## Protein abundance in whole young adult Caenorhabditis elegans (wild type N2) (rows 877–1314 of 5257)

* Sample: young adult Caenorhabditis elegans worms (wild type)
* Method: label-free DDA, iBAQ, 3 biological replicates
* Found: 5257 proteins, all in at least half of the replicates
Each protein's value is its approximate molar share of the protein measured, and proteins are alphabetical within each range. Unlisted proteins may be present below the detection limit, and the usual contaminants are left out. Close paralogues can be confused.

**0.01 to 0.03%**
P-type domain-containing protein (aagr-2); ABC transporter domain-containing protein (abcf-3); Aminopeptidase-like protein AC3.5 (AC3.5); Probable ATP-citrate synthase (acly-1); Acyl-coenzyme A oxidase acox-1.1 (acox-1.1); Probable acyl-coenzyme A oxidase acox-1.5 (acox-1.5); Putative acid phosphatase 1 (acp-1); Acetyl-coenzyme A synthetase (acs-19); Probable delta-1-pyrroline-5-carboxylate synthase (alh-13); Aldehyde dehydrogenase (alh-5); Succinate-semialdehyde dehydrogenase, mitochondrial (alh-7); Apoptosis-linked gene 2-interacting protein X 1 (alx-1); AMP deaminase (ampd-1); ADP-ribosylation factor-like protein 8B (arl-8); Arrestin C-terminal-like domain-containing protein (arrd-25); Actin-related protein 3 (arx-1); Actin-related protein 2/3 complex subunit (arx-3); Probable actin-related protein 2/3 complex subunit 2 (arx-4); Ataxin-2 homolog (atx-2); S-methyl-5'-thioadenosine phosphorylase (B0228.7); Probable 3-hydroxyacyl-CoA dehydrogenase B0272.3 (B0272.3); Branched-chain-amino-acid aminotransferase, cytosolic (bcat-1); Bestrophin homolog 14 (best-14); GDP-mannose 4,6 dehydratase 1 (bre-1); Mitotic checkpoint protein bub-3 (bub-3); DUF7596 domain-containing protein (C01B10.11).
Lipoprotein (C01G6.3); Uncharacterized protein C05D11.1 (C05D11.1); IgGFc_binding domain-containing protein (C12D12.1); Probable protein disulfide-isomerase A4 (C14B9.2); Uncharacterized protein (C18B2.3); DUF3810 domain-containing protein (C23H3.2); START domain-containing protein (C29F5.1); GrpE protein homolog, mitochondrial (C34C12.8); Alpha-carbonic anhydrase domain-containing protein (cah-4); F-actin-capping protein subunit beta (cap-2); Cyclin-dependent kinase 1 (cdk-1); Chromo domain-containing protein cec-1 (cec-1); PLD phosphodiesterase domain-containing protein (CELE_E04F6.4); DUF7087 domain-containing protein (CELE_F17E9.5); Transmembrane protein (CELE_F17H10.2); Signal recognition particle 54 kDa protein (CELE_F21D5.7); 26S proteasome non-ATPase regulatory subunit 5 (CELE_F35G12.12); FMN hydroxy acid dehydrogenase domain-containing protein (CELE_F41E6.5); Protein CDV3 homolog (CELE_F42A10.5); Rab5-interacting protein (CELE_F44E7.9); BTB domain-containing protein (CELE_F46G10.1); Protein kinase domain-containing protein (CELE_F52B5.2); Mitochondrial import inner membrane translocase subunit Tim21 (CELE_F56B3.11); Strictosidine synthase conserved region domain-containing protein (CELE_F57C2.5); protein-disulfide reductase (CELE_R05H5.3); 1,4-alpha-glucan branching enzyme (CELE_T04A8.7).
Alanine--glyoxylate aminotransferase 2, mitochondrial (CELE_T09B4.8); Hypoxia up-regulated protein 1 (CELE_T14G8.3); Transport and Golgi organization protein 1 homolog (CELE_T22C1.6); Plasma membrane proteolipid 3 (CELE_T23B3.2); Hypoxia up-regulated protein 1 (CELE_T24H7.2); Uncharacterized protein (CELE_W04C9.4); Uncharacterized protein (CELE_W06A7.2); glutamate synthase (NADH) (CELE_W07E11.1); 10 kDa heat shock protein, mitochondrial (CELE_Y22D7AL.10); Delta(3,5)-Delta(2,4)-dienoyl-CoA isomerase, mitochondrial (CELE_Y25C1A.13); Armadillo-type protein (CELE_Y38E10A.22); MIF4G domain-containing protein (CELE_Y43F8B.1); Late endosomal/lysosomal adaptor and MAPK and MTOR activator 1 (CELE_Y45G5AL.1); DeHydrogenases, Short chain (CELE_Y47G6A.21); SnoaL-like domain-containing protein (CELE_Y48E1C.4); Polysaccharide biosynthesis domain-containing protein (CELE_Y54E5A.5); Thioredoxin domain-containing protein (CELE_Y55F3AR.2); SHSP domain-containing protein (CELE_Y55F3BR.6); DUF19 domain-containing protein (CELE_Y57G11B.5); Coiled-coil domain-containing protein (CELE_Y73E7A.1); SET domain-containing protein (CELE_Y77E11A.7); Delta(24)-sterol reductase (CELE_Y7A5A.1); 63 kDa sperm flagellar membrane protein (CELE_ZC247.1); Protein F37C4.5 (CELE_ZK1055.7); PDZ domain-containing protein (CELE_ZK1321.4); C-type lectin domain-containing protein (clec-266).
C-type LECtin (clec-63); Calmodulin (cmd-1); Calnexin (cnx-1); Coatomer subunit epsilon (cope-1); Probable coatomer subunit zeta (copz-1); Cytochrome c oxidase subunit 5A, mitochondrial (cox-5A); Cytochrome oxidase c subunit VIb (cox-6b); Cystatin cpi-1 (cpi-1); Gut-specific cysteine proteinase (cpr-1); Peptidase C1A papain C-terminal domain-containing protein (cpr-9); Piwi domain-containing protein (csr-1); Putative cystathionine gamma-lyase 2 (cth-2); Peroxisomal catalase 1 (ctl-2); Peptidyl-prolyl cis-trans isomerase 5 (cyn-5); Cysteine synthase 1 (cysl-1); Dolichyl-diphosphooligosaccharide--protein glycosyltransferase subunit dad-1 (dad-1); C-1-tetrahydrofolate synthase, cytoplasmic (dao-3); DAF-16/FOXO Controlled, germline Tumor affecting (dct-18); Uncharacterized oxidoreductase F53C11.3 (decr-1.1); DeHydrogenases, Short chain (dhs-13); Rhodanese domain-containing protein (dhs-30); Dehydrogenase/reductase SDR family member 1 (dhs-9); Probable dynactin subunit 2 (dnc-2); DnaJ homolog subfamily B member 13 (dnj-13); DNaJ domain (Prokaryotic heat shock protein) (dnj-19); acylaminoacyl-peptidase (dpf-5).
Dolichol-phosphate mannosyltransferase subunit 1 (dpm-1); Prolyl 4-hydroxylase subunit alpha-1 (dpy-18); DYnein Light chain (Tctex type) (dylt-1); Dynamin (dyn-1); Calponin homology domain-containing protein (ebp-2); Eukaryotic translation initiation factor 4C (eif-1.a); Eukaryotic translation initiation factor 2 subunit 2 (eif-2beta); Eukaryotic translation initiation factor 3 30 kDa subunit (eif-3.j); Elongin-C (elc-1); Long chain fatty acid elongase 5 (elo-5); NADPH--cytochrome P450 reductase (emb-8); ER membrane protein complex subunit 2 (emc-2); SH3 domain-containing protein (eps-8); Putative phospholipase B-like 2 (F09B12.3); Uncharacterized protein F13E6.1 (F13E6.1); UPF0587 protein F46B6.12 (F46B6.12); Probable glutaryl-CoA dehydrogenase, mitochondrial (F54D5.7); Fumarylacetoacetase (fah-1); GST N-terminal domain-containing protein (faxc-1); CAAX prenyl protease 1 homolog (fce-1); GCS light chain (gclm-1); TOG domain-containing protein (gcn-1); glutamine--fructose-6-phosphate transaminase (isomerizing) (gfat-2); Elongation factor G, mitochondrial (gfm-1); Glutaredoxin 3 (glrx-3); Excitatory amino acid transporter (glt-1).
Probable N-acetylgalactosaminyltransferase 8 (gly-8); GM2 Activator Protein family member (gmap-1); Probable GMP synthase [glutamine-hydrolyzing] (gmps-1); Aspartate aminotransferase (got-2.1); Serine/threonine-protein phosphatase PP1-beta (gsp-2); glycogenin glucosyltransferase (gyg-2); Histone deacetylase 1 (hda-1); Beta-hexosaminidase A (hex-1); Histone H1.4 (hil-4); STI1 domain-containing protein (hip-1); High mobility group protein hmg-12 (hmg-12); N-alpha-acetyltransferase 16, NatA auxiliary subunit (hpo-29); C-type LECtin (hrg-11.2); RRM domain-containing protein (hrpu-2); Histidine kinase/HSP90-like ATPase domain-containing protein (hsp-75); Unconventional myosin-Ie (hum-1); Hexokinase (hxk-2); Isocitrate dehydrogenase (idhg-2); Eukaryotic translation initiation factor 4E-1 (ife-1); Eukaryotic translation initiation factor 4E-2 (ife-2); Translational repressor ifet-1 (ifet-1); L-type lectin-like domain-containing protein (ile-2); lysozyme (ilys-5); Intramembrane protease 2 (imp-2); K Homology domain-containing protein (imph-1); Uncharacterized protein K12H4.5 (K12H4.5).
Laminin subunit beta-1 (lam-1); Laminin-like protein lam-2 (lam-2); Fatty acid-binding protein homolog 7 (lbp-7); Leucine carboxyl methyltransferase 1 (lcmt-1); Galectin (lec-10); LEM protein 2 (lem-2); Lysosome-Related Organelle protein (lro-1); ATPase inhibitor mai-2, mitochondrial (mai-2); Ubiquitin carboxyl-terminal hydrolase (math-33); DNA helicase (mcm-3); DNA replication licensing factor mcm-4 (mcm-4); DNA replication licensing factor mcm-5 (mcm-5); Major facilitator superfamily (MFS) profile domain-containing protein (mct-3); Major facilitator superfamily (MFS) profile domain-containing protein (mct-4); Major facilitator superfamily (MFS) profile domain-containing protein (mct-6); MICOS complex subunit MIC27 (moma-1); Probable mitochondrial pyruvate carrier 1 (mpc-1); Small ribosomal subunit protein uS2m (mrps-2); GHMP kinase C-terminal domain-containing protein (mvk-1); BET1 homolog (nbet-1); NADH dehydrogenase [ubiquinone] 1 alpha subcomplex subunit 2 (ndua-2); NADH dehydrogenase [ubiquinone] 1 beta subcomplex subunit 3 (ndub-3); Neprilysin (nep-22); RRM domain-containing protein (nifk-1); Kynurenine--oxoglutarate transaminase (nkat-3); Myosin-11 (nmy-2).
Nuclear protein localization protein 4 homolog 1 (npl-4.1/npl-4.2); Nuclear pore complex protein npp-16 (npp-16); Protein SEC13 homolog (npp-20); Nicalin (nra-2); Nicotinic receptor-associated protein 4 (nra-4); DUF19 domain-containing protein (nspg-13); DUF19 domain-containing protein (nspg-7.1); Guanine nucleotide-binding protein-like 3 homolog (nst-1); tRNA (cytosine(34)-C(5))-methyltransferase (nsun-2); Probable 2-oxoadipate dehydrogenase complex component E1 homolog (ogdh-2); Polyadenylate-binding protein (pab-2); Probable multifunctional protein ADE2 (paic-1); Proteasome subunit alpha type-2 (pas-2); Integrin-linked protein kinase homolog pat-4 (pat-4); Paralyzed arrest at two-fold protein 6 (pat-6); Putative choline-phosphate cytidylyltransferase (pcyt-1); Secreted protein (perm-2); Probable prefoldin subunit 6 (pfd-6); 6-phosphofructo-2-kinase domain-containing protein (pfkb-1.1); Calponin-homology (CH) domain-containing protein (plst-1); Acetyl-CoA carboxylase (pod-2); Prion-like-(Q/N-rich)-domain-bearing protein (pqn-27); CX domain-containing protein (pqn-83); PRA1 family protein (praf-3); Proline dehydrogenase 1, mitochondrial (prdh-1); Pyruvate kinase (pyk-2).
Ras-related protein Rab-10 (rab-10); Rab8 (rab-8); small monomeric GTPase (ral-1); Reticulon-like protein (ret-1); Ras-like GTP-binding protein rhoA (rho-1); Ammonium transporter AmtB-like domain-containing protein (rhr-1); Regulator of microtubule dynamics protein 1 (rmd-1); TPR_REGION domain-containing protein (rmd-2); Ribonucleoside-diphosphate reductase small chain (rnr-2); RNA-binding protein RO60 (rop-1); Probable DNA-directed RNA polymerases I, II, and III subunit RPABC3 (rpb-8); Large ribosomal subunit protein P2 (rplp-2.2); 26S proteasome non-ATPase regulatory subunit 4 (rpn-10); Small ribosomal subunit protein eS21 (rps-21); Ribosome biogenesis regulatory protein homolog (rrsr-1); RuvB-like 2 (ruvb-2); Thioredoxin domain-containing protein (sco-1); Mitochondrial import inner membrane translocase subunit TIM50 (scpl-4); Protein phosphatase 1 regulatory subunit SDS22 homolog (sds-22); Protein transport protein SEC23 (sec-23); Protein transport protein Sec24C (sec-24.1); Protein transport protein Sec61 subunit beta (sec-61.b); Suppressor/enhancer of lin-12 protein 9 (sel-9); Sideroflexin (sfxn-1.5); Skp1-related protein (skr-3); Skp1-related protein (skr-4).
Probable small nuclear ribonucleoprotein Sm D2 (snr-4); AFG3-like protein spg-7 (spg-7); Suppressor of presenilin-2 (spr-2); Signal recognition particle subunit SRP68 (srpa-68); Signal recognition particle subunit SRP72 (srpa-72); Stomatin-like protein stl-1 (stl-1); Stomatin-1 (sto-1); SUPpressor (sup-36); RRM domain-containing protein (sup-46); SWI/SNF complex subunit SMARCC2 (swsn-1); 2-hydroxyacyl-CoA lyase 2 (T26C12.1); Putative metalloproteinase inhibitor tag-225 (tag-225); Tyramine beta-hydroxylase (tbh-1); Probable mitochondrial import inner membrane translocase subunit tim-17B.1 (timm-17B.1); TOM1-like protein 2 (tmyb-1); Mitochondrial import receptor subunit tomm-70 (tomm-70); DNA topoisomerase 2 top-2 (top-2); Translocating chain-associated membrane protein (tram-1); Elongation factor Ts, mitochondrial (tsfm-1); non-specific serine/threonine protein kinase (ttbk-2.2); Transthyretin-like protein 16 (ttr-16); Transthyretin-like family protein (ttr-59); Twinfilin (twf-2); Thioredoxin domain-containing protein (txdc-12.1); Thioredoxin domain-containing protein (txdc-12.2); Splicing factor U2AF 65 kDa subunit (uaf-1).
Ubiquitin fusion degradation protein 3 homolog (ufd-3); UDP-glucuronosyltransferase (ugt-23); UPF0375 protein ule-4 (ule-4); Protein unc-112 (unc-112); Kinesin heavy chain (unc-116); Twitchin (unc-22); Probable histone chaperone asf-1 (unc-85); Vacuolar H ATPase (vha-20); Vitellogenin-4 (vit-4); Major sperm protein (vpr-1); vesicle-fusing ATPase (vps-4); Argonaute protein wago-1 (wago-1); Pyr_redox_2 domain-containing protein (wah-1); Putative phospholipase B-like 1 (Y37D8A.2); Nucleoside hydrolase (Y43F8C.13); Beta-lactamase-like protein 2 homolog (Y53F4B.39); Ribosome production factor 2 homolog (Y54E10A.10); Putative phospholipase B-like 3 (Y54F10AM.8); Putative 6-phosphogluconolactonase (Y57G11C.3); DUF4362 domain-containing protein (y62h9a.4); Uncharacterized protein Y92H12BR.3 (Y92H12BR.3); Tyrosine--tRNA ligase (yrs-2); Ig-like domain-containing protein (zig-11); Probable mannose-6-phosphate isomerase (ZK632.4).

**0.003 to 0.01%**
Acyl-CoA dehydrogenase family member 11 (acdh-11); SAP domain-containing protein (acin-1); Serine--pyruvate aminotransferase (agxt-1); Serine/threonine-protein kinase akt-1 (akt-1); Protein argonaute (alg-1); Chromatin target of PRMT1 protein C-terminal domain-containing protein (aly-1); Chromatin target of PRMT1 protein C-terminal domain-containing protein (aly-2); SUMO-activating enzyme subunit aos-1 (aos-1); Arginase (argn-1); Bifunctional purine biosynthesis protein ATIC (atic-1); Macro domain-containing protein (B0035.3); Uncharacterized GTP-binding protein C02F5.3 (C02F5.3); SRF-dependent transcription regulation-associated protein (C03H5.3); Probable U3 small nucleolar RNA-associated protein 11 (C16C10.2); Uncharacterized protein C18H9.6 (C18H9.6); DUF4440 domain-containing protein (C39D10.8); Adenylyl cyclase-associated protein (cas-1); Striatin N-terminal domain-containing protein (cash-1); plant cystathionine gamma-synthase (cbl-1); Cytidine deaminase (cdd-2); CDK5RAP3 protein homolog (cdkr-3); CaDmium Responsive (cdr-2); Conserved Edge Expressed protein (cee-1); DeHydrogenases, Short chain (CELE_D1054.8); T20D4.11-like domain-containing protein (CELE_D1086.3); DUF4440 domain-containing protein (CELE_F19F10.3); Phosphatidylglycerophosphatase and protein-tyrosine phosphatase 1 (CELE_F28C6.8); Regulator of microtubule dynamics protein 1 (CELE_F33H2.6); fumarate reductase (NADH) (CELE_F48E8.3).
SH3 domain-containing protein (CELE_F49E2.2); Ribosomal L1 domain-containing protein (CELE_F53F4.11); Growth hormone-inducible transmembrane protein (CELE_K11H12.8); Geranylgeranyl transferase type-2 subunit alpha (CELE_M57.2); Ectonucleotide pyrophosphatase/phosphodiesterase family member 6 (CELE_T03G6.3); GP-PDE domain-containing protein (CELE_T12B3.3); Aminotransferase class I/classII large domain-containing protein (CELE_T25B9.1); Membrane transporter protein (CELE_W03D8.9); Ribose-phosphate pyrophosphokinase N-terminal domain-containing protein (CELE_W04G3.5); Sigma non-opioid intracellular receptor 1 (CELE_W08F4.3); ATP synthase mitochondrial F1 complex assembly factor 2 (CELE_Y116A8C.27); Complex I-B12 (CELE_Y38E10A.24); PDZ GRASP-type domain-containing protein (CELE_Y42H9AR.1); Golgi phosphoprotein 3 homolog sauron (CELE_Y47G6A.18); Amidase domain-containing protein (CELE_Y53F4B.18); Glucosidase 2 subunit beta (CELE_ZK1307.8); Carboxylesterase type B domain-containing protein (cest-25); Esterase cest-33 (cest-33); Cuticle collagen 8 (col-8); Coronin-like protein cor-1 (cor-1); Cytochrome c oxidase subunit 6A, mitochondrial (cox-6A); CPN-1 (cpn-1); N-terminal acetyltransferase B complex subunit NAA25 homolog (cra-1); Flap endonuclease 1 (crn-1); COP9 signalosome complex subunit 3 (csn-3); Cytochrome b (ctb-1); Cytochrome b5 (cytb-5.1); Thialysine N-epsilon-acetyltransferase (D2023.4); Non-specific lipid-transfer protein-like 2 (daf-22).
N-alpha-acetyltransferase daf-31 (daf-31); Amiloride-sensitive sodium channel (del-6); Dynein light intermediate chain (dli-1); IgGFc_binding domain-containing protein (dod-19); Peptidase S9 prolyl oligopeptidase catalytic domain-containing protein (dpf-4); Microsomal triglyceride transfer protein homolog (dsc-4); dUTP diphosphatase (dut-1); WD_REPEATS_REGION domain-containing protein (dyci-1); SUI1 domain-containing protein (eif-1); Laminin-like protein epi-1 (epi-1); Thioredoxin domain-containing protein (erp-44.1); Chloride intracellular channel exc-4 (exc-4); Uncharacterized protein F07F6.4 (F07F6.4); Pyridoxal phosphate homeostasis protein (F09E5.8); Zinc finger CCCH domain-containing protein 15 homolog (F27D4.4); Acidic leucine-rich nuclear phosphoprotein 32-related protein 1 (F33H2.3); Peptidyl-prolyl cis-trans isomerase (fkb-5); Ferritin (ftn-1); SAM50-like protein gop-3 (gop-3); Glutamate-rich WD repeat-containing protein 1 (grwd-1); U6 snRNA-associated Sm-like protein LSm2 (gut-2); GYF domain-containing protein gyf-1 (gyf-1); 3-hydroxyanthranilate 3,4-dioxygenase (haao-1); Histone acetyltransferase type B catalytic subunit (hat-1); ATP synthase subunit epsilon, mitochondrial (hpo-18); SHSP domain-containing protein (hsp-25); SHSP domain-containing protein (hsp-43); Intermediate filament protein ifd-2 (ifd-2); Eukaryotic translation initiation factor 5B (iffb-1).
Importin N-terminal domain-containing protein (imb-1); IST1 homolog (istr-1); Kettin homolog (ketn-1); cAMP-dependent protein kinase catalytic subunit (kin-1); Ras protein let-60 (let-60); DIOX_N domain-containing protein (lin-40); NADH dehydrogenase [ubiquinone] iron-sulfur protein 4, mitochondrial (lpd-5); LRRCT domain-containing protein (lron-7); Probable U6 snRNA-associated Sm-like protein LSm4 (lsm-4); Aminopeptidase ltah-1.1 (ltah-1.1); Microtubule-associated protein futsch (maph-1.2); Lysophospholipid acyltransferase 5 (mboa-6); Tubulin alpha-3 chain (mec-12); Dual specificity mitogen-activated protein kinase kinase mek-2 (mek-2); Putative thiosulfate sulfurtransferase mpst-1 (mpst-1); Large ribosomal subunit protein mL44 (mrpl-44); Metaxin-2 homolog (mtx-2); Calx-beta domain-containing protein (ncx-2); NADH dehydrogenase [ubiquinone] 1 beta subcomplex subunit 6 (ndub-6); Annexin (nex-2); cysteine desulfurase (nfs-1); Nidogen (nid-1); NOmpA Homolog (Drosophila nompA: no mechanoreceptor potential A) (noah-1); Putative H/ACA ribonucleoprotein complex subunit 3 (nola-3); RRM domain-containing protein (nono-1); Vesicle-fusing ATPase (nsf-1); Secreted protein (nspg-10); Nematode Specific Peptide family (nsph-3.1); NUCleoBindin homolog (nucb-1).
SPARC (ost-1); Proteasome subunit beta type-1 (pbs-6); PERMeable eggshell (perm-4); Prolyl 4-hydroxylase subunit alpha-2 (phy-2); Piwi-like protein (ppw-1); DUF1080 domain-containing protein (pqn-52); Pumilio domain-containing protein 12 (puf-12); Cystatin domain-containing protein (pugs-8); Pyrroline-5-carboxylate reductase (pycr-1); Multifunctional protein pyr-1 (pyr-1); Ubiquitin carboxyl-terminal hydrolase (Q9TYY8); Ras-related protein Rab-18 (rab-18); mRNA export factor rae-1 (rae-1); GTP-binding protein (raga-1); Ras-related GTP-binding protein C (ragc-1); Ras-related protein Rap-1 (rap-1); RRM domain-containing protein (rbm-3.2); NAD(P)-binding domain-containing protein (rml-5); RRM domain-containing protein (rnp-3); DNA-directed RNA polymerases I, II, and III subunit RPABC1 (rpb-5); Ribosome maturation protein SBDS (sbds-1); Vesicle-trafficking protein SEC22b (sec-22); Protein transport protein Sec61 subunit gamma (sec-61.G); Peroxidase skpo-1 (skpo-1); Signal peptidase complex subunit 2 (spcs-2); Serrate RNA effector molecule homolog (srrt-1); TAil-Anchored Protein (taap-1); Uncharacterized protein (tag-18); FERM domain-containing protein (tln-1).
Embryonic developmental protein tofu-6 (tofu-6); Transthyretin-like family protein (ttr-18); Ubiquitin-like modifier-activating enzyme 5 (uba-5); UBC core domain-containing protein (ubc-20); UDP-Glucose Glycoprotein glucosylTransferase (uggt-1); Vacuolar protein sorting-associated protein 13 (vps-13a); Zinc finger protein ZPR1 homolog (W03F9.1); Enoyl-[acyl-carrier-protein] reductase, mitochondrial (W09H1.5); Uncharacterized protein ZK1307.1 (ZK1307.1).